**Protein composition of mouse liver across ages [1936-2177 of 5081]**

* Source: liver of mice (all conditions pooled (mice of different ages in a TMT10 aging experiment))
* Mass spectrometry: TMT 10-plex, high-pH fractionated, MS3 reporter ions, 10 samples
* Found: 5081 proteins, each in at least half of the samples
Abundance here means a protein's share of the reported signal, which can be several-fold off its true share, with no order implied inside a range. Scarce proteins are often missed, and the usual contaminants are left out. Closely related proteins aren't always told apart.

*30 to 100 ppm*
gene	protein
Abcb6	ATP-binding cassette sub-family B member 6
Abcg2	Broad substrate specificity ATP-binding cassette transporter ABCG2
Acbd3	Golgi resident protein GCP60
Acot3	Acyl-coenzyme A thioesterase 3
Acp5	Tartrate-resistant acid phosphatase type 5
Acyp1	Acylphosphatase-1
Ado	2-aminoethanethiol dioxygenase
Adrm1	Proteasomal ubiquitin receptor ADRM1
Afg2a	ATPase family gene 2 protein homolog A
Agk	Acylglycerol kinase, mitochondrial
Agt	Angiotensinogen
Alg5	Dolichyl-phosphate beta-glucosyltransferase
Als2	Alsin
Ank1	Ankyrin-1
Aox2	Aldehyde oxidase 2
Apip	Methylthioribulose-1-phosphate dehydratase
Apoc3	Apolipoprotein C-III
Arhgap1	Rho GTPase-activating protein 1
Armc1	Armadillo repeat-containing protein 1
Armt1	Damage-control phosphatase ARMT1
Atp6v1d	V-type proton ATPase subunit D
Atp6v1f	V-type proton ATPase subunit F
Atxn10	Ataxin-10
Atxn2	Ataxin-2
Bag5	BAG family molecular chaperone regulator 5
Baiap2	BAR/IMD domain-containing adapter protein 2
Bdh2	Dehydrogenase/reductase SDR family member 6
Bola3	BolA-like protein 3
Bpgm	Bisphosphoglycerate mutase
Capn2	Calpain-2 catalytic subunit
Casp8	Caspase-8
Ccar2	Cell cycle and apoptosis regulator protein 2
Cd2ap	CD2-associated protein
Cd82	CD82 antigen
Cdc5l	Cell division cycle 5-like protein
Chac2	Putative glutathione-specific gamma-glutamylcyclotransferase 2
Chd4	Chromodomain-helicase-DNA-binding protein 4
Chid1	Chitinase domain-containing protein 1
Chp1	Calcineurin B homologous protein 1
Ckap5	Cytoskeleton-associated protein 5
Clcc1	Chloride channel CLIC-like protein 1
Clmn	Calmin
Clpb	Mitochondrial disaggregase
Cnpy3	Protein canopy homolog 3
Coa7	Cytochrome c oxidase assembly factor 7
Commd3	COMM domain-containing protein 3
Cops3	COP9 signalosome complex subunit 3
Cops5	COP9 signalosome complex subunit 5
Cox15	Heme A synthase COX15
Creld2	Protein disulfide isomerase Creld2
Csk	Tyrosine-protein kinase CSK
Csrp1	Cysteine and glycine-rich protein 1
Ctbp1	C-terminal-binding protein 1
Cyp20a1	Cytochrome P450 20A1
Dap3	Small ribosomal subunit protein mS29
Dcakd	Dephospho-CoA kinase domain-containing protein
Dcn	Decorin
Dcun1d1	DCN1-like protein 1
Ddrgk1	DDRGK domain-containing protein 1
Denr	Density-regulated protein
Dnm1/Dnm2	Dynamin-1
Ebp	3-beta-hydroxysteroid-Delta(8),Delta(7)-isomerase
Ecm1	Extracellular matrix protein 1
Eef1e1	Eukaryotic translation elongation factor 1 epsilon-1
Eif4g3/Eif4g1	Eukaryotic translation initiation factor 4 gamma 3
Elp1	Elongator complex protein 1
Emc3	ER membrane protein complex subunit 3
Endog	Endonuclease G, mitochondrial
Epb41l3/Epb41	Band 4.1-like protein 3
Erg28	Ergosterol biosynthetic protein 28 homolog
Ero1b	ERO1-like protein beta
Esrp2	Epithelial splicing regulatory protein 2
Esyt2	Extended synaptotagmin-2
Etnk2	Ethanolamine kinase 2
Ewsr1	RNA-binding protein EWS
Fads1	Acyl-CoA (8-3)-desaturase
Faf2	FAS-associated factor 2
Fam98b	Protein FAM98B
Fkbp5	Peptidyl-prolyl cis-trans isomerase FKBP5
Flot1	Flotillin-1
Flot2	Flotillin-2
Fn3krp	Ketosamine-3-kinase
Fndc3a	Fibronectin type-III domain-containing protein 3A
Fuom	Fucose mutarotase
Fyco1	FYVE and coiled-coil domain-containing protein 1
G3bp1	Ras GTPase-activating protein-binding protein 1
G6pdx	Glucose-6-phosphate 1-dehydrogenase X
Gapdhs/Gapdh	Glyceraldehyde-3-phosphate dehydrogenase, testis-specific
Gas2	Growth arrest-specific protein 2
Glrx5	Glutaredoxin-related protein 5, mitochondrial
Gmfg/Gmfb	Glia maturation factor gamma
Gmppb	Mannose-1-phosphate guanylyltransferase catalytic subunit beta
Gmpr2/Gmpr	GMP reductase 2
Gna11/Gnaq	Guanine nucleotide-binding protein subunit alpha-11
Gng12	Guanine nucleotide-binding protein G(I)/G(S)/G(O) subunit gamma-12
Gns	N-acetylglucosamine-6-sulfatase
Golga3	Golgin subfamily A member 3
Golga5	Golgin subfamily A member 5
Gtf2i	General transcription factor II-I
Gvin1	Interferon-induced very large GTPase 1
H1-5	Histone H1.5
H2ax/Hist2h2aa1	Histone H2AX
Hars2	Histidine--tRNA ligase, mitochondrial
Hbs1l	HBS1-like protein
Hip1r	Huntingtin-interacting protein 1-related protein
Hspb8	Heat shock protein beta-8
Htra2	Serine protease HTRA2, mitochondrial
Iba57	Iron-sulfur cluster assembly factor IBA57, mitochondrial
Insr	Insulin receptor
Ipo9	Importin-9
Ireb2/Aco1	Iron-responsive element-binding protein 2
Isca2	Iron-sulfur cluster assembly 2 homolog, mitochondrial
Isg15	Ubiquitin-like protein ISG15
Ist1	IST1 homolog
Kctd12	BTB/POZ domain-containing protein KCTD12
Ktn1	Kinectin
Ldlr	Low-density lipoprotein receptor
Lmf1	Lipase maturation factor 1
Lpgat1	Acyl-CoA:lysophosphatidylglycerol acyltransferase 1
Lrba	Lipopolysaccharide-responsive and beige-like anchor protein
Lrrc47	Leucine-rich repeat-containing protein 47
Lrrfip2	Leucine-rich repeat flightless-interacting protein 2
Lss	Lanosterol synthase
Lyplal1	Lysophospholipase-like protein 1
Mapre1	Microtubule-associated protein RP/EB family member 1
Mapre3/Mapre2	Microtubule-associated protein RP/EB family member 3
Mat2b	Methionine adenosyltransferase 2 subunit beta
Mfn1	Mitofusin-1
Micos10	MICOS complex subunit Mic10
Mmaa	Methylmalonic aciduria type A homolog, mitochondrial
Mrpl44	Large ribosomal subunit protein mL44
Mrpl46	Large ribosomal subunit protein mL46
Mrps22	Small ribosomal subunit protein mS22
Mrps23	Small ribosomal subunit protein mS23
Mrps5	Small ribosomal subunit protein uS5m
Mrps9	Small ribosomal subunit protein uS9m
Mtnd4	NADH-ubiquinone oxidoreductase chain 4
Mtnd5	NADH-ubiquinone oxidoreductase chain 5
Mtus1	Microtubule-associated tumor suppressor 1 homolog
Mup20	Major urinary protein 20
Mvd	Diphosphomevalonate decarboxylase
Mvk	Mevalonate kinase
Mylk	Myosin light chain kinase, smooth muscle
Myo1e/Myo1f	Unconventional myosin-Ie
Nags	N-acetylglutamate synthase, mitochondrial
Nap1l4	Nucleosome assembly protein 1-like 4
Nars2	Asparaginyl-tRNA synthetase
Nasp	Nuclear autoantigenic sperm protein
Nceh1	Neutral cholesterol ester hydrolase 1
Ndufb3	NADH dehydrogenase [ubiquinone] 1 beta subcomplex subunit 3
Nup93	Nuclear pore complex protein Nup93
Optn	Optineurin
Oxnad1	Oxidoreductase NAD-binding domain-containing protein 1
P01864	Ig gamma-2A chain C region secreted form
P01878	Ig alpha chain C region
Pacsin3	Protein kinase C and casein kinase II substrate protein 3
Pank1/Pank3	Pantothenate kinase 1
Pcna	Proliferating cell nuclear antigen
Pdcd4	Programmed cell death protein 4
Pds5b	Sister chromatid cohesion protein PDS5 homolog B
Pex1	Peroxisomal ATPase PEX1
Pex11a	Peroxisomal membrane protein 11A
Pfdn1	Prefoldin subunit 1
Pfdn2	Prefoldin subunit 2
Pgrmc2	Membrane-associated progesterone receptor component 2
Pnpla8	Calcium-independent phospholipase A2-gamma
Ppil1	Peptidyl-prolyl cis-trans isomerase-like 1
Ppl	Periplakin
Ppme1	Protein phosphatase methylesterase 1
Ppp1ca	Serine/threonine-protein phosphatase PP1-alpha catalytic subunit
Ppp3r1	Calcineurin subunit B type 1
Prmt1	Protein arginine N-methyltransferase 1
Prpf6	Pre-mRNA-processing factor 6
Psip1/Hdgf/Hdgfl3/…	PC4 and SFRS1-interacting protein
Psmb8	Proteasome subunit beta type-8
Psme4	Proteasome activator complex subunit 4
Ptbp3	Polypyrimidine tract-binding protein 3
Ptcd3	Small ribosomal subunit protein mS39
Ptma	Prothymosin alpha
Ptpn11	Tyrosine-protein phosphatase non-receptor type 11
Ptrh2	Peptidyl-tRNA hydrolase 2, mitochondrial
Q8WUR0	Protein C19orf12 homolog
Rbbp9	Serine hydrolase RBBP9
Rheb	GTP-binding protein Rheb
Rprd1b	Regulation of nuclear pre-mRNA domain-containing protein 1B
Rragc	Ras-related GTP-binding protein C
Rtn4	Reticulon-4
Rtn4ip1	NAD(P)H oxidoreductase RTN4IP1, mitochondrial
Sarnp	SAP domain-containing ribonucleoprotein
Sdf2l1	Stromal cell-derived factor 2-like protein 1
Sdr39u1	Epimerase family protein SDR39U1
Sephs1	Selenide, water dikinase 1
Serhl	Serine hydrolase-like protein
Setd3	Actin-histidine N-methyltransferase
Sf3a2	Splicing factor 3A subunit 2
Sf3a3	Splicing factor 3A subunit 3
Sfxn5	Sideroflexin-5
Sgta	Small glutamine-rich tetratricopeptide repeat-containing protein alpha
Sirt5	NAD-dependent protein deacylase sirtuin-5, mitochondrial
Slc16a1	Monocarboxylate transporter 1
Slc16a7	Monocarboxylate transporter 2
Slc22a1	Solute carrier family 22 member 1
Slc3a2	Amino acid transporter heavy chain SLC3A2
Slc6a12	Sodium- and chloride-dependent betaine transporter
Snrpa	U1 small nuclear ribonucleoprotein A
Snrpa1	U2 small nuclear ribonucleoprotein A'
Snrpd1	Small nuclear ribonucleoprotein Sm D1
Snrpn	Small nuclear ribonucleoprotein-associated protein N
Spg7	Mitochondrial inner membrane m-AAA protease component paraplegin
Ssr3	Translocon-associated protein subunit gamma
Stmn1	Stathmin
Stx12	Syntaxin-12
Stxbp2	Syntaxin-binding protein 2
Sult1b1	Sulfotransferase 1B1
Supt5h	Transcription elongation factor SPT5
Surf1	Surfeit locus protein 1
Tfam	Transcription factor A, mitochondrial
Tfr2	Transferrin receptor protein 2
Tgfbi	Transforming growth factor-beta-induced protein ig-h3
Them4	Acyl-coenzyme A thioesterase THEM4
Tial1	Nucleolysin TIAR
Timm50	Mitochondrial import inner membrane translocase subunit TIM50
Tm7sf2	Delta(14)-sterol reductase TM7SF2
Tmem109	Voltage-gated monoatomic cation channel TMEM109
Tpk1	Thiamine pyrophosphokinase 1
Tsn	Translin
Twf2/Twf1	Twinfilin-2
Txlna	Alpha-taxilin
Txndc12	Thioredoxin domain-containing protein 12
U2af1/U2af1l4	Splicing factor U2AF 35 kDa subunit
Uba6	Ubiquitin-like modifier-activating enzyme 6
Ubqln2	Ubiquilin-2
Ufc1	Ubiquitin-fold modifier-conjugating enzyme 1
Ufm1	Ubiquitin-fold modifier 1
Vps35l	VPS35 endosomal protein-sorting factor-like
Vtn	Vitronectin
Washc2	WASH complex subunit 2
Xpot	Exportin-T
Xrn2	5'-3' exoribonuclease 2
Yars2	Tyrosine--tRNA ligase, mitochondrial
Zbtb8os	Protein archease
Znfx1	NFX1-type zinc finger-containing protein 1